# Sus scrofa MAP7 Microtubule associated protein 7 [A0A287AAD2]

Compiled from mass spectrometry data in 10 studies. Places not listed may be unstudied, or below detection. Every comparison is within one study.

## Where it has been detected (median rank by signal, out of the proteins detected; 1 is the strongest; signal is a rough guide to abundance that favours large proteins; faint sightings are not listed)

pituitary gland  rank 1300 of 6400 (1 study)
endometrium  rank 1300 of 5100 (1 study)
pancreatic ductal organoids  rank 2100 of 8300 (1 study)
stomach pylorus  rank 1200 of 3000 (1 study)
pancreas  rank 1800 of 6500 (2 studies, 1700 to 2000)
anterior pituitary cells  rank 2500 of 6400 (1 study)
kidney  rank 2000 of 3300 (1 study)
duodenum  rank 2200 of 3500 (1 study)
caudate nucleus  rank 3000 of 5100 (1 study)
liver  rank 3500 of 5600 (1 study)